Homo sapiens PRDM4 – PR domain zinc finger protein 4

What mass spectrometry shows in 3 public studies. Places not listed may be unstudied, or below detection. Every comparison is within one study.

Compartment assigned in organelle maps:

- nucleus [NCI-H2009 cells]

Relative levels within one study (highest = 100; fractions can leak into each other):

- LCC2 cells 100, BT-549 cells 74, MCF7 cells 68, HCC1569 cells 59, down to HCC1187 cells 47

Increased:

- Torin2 (24 h) vs DMSO, in human HMC3 microglial cells: 1.7x (n=3)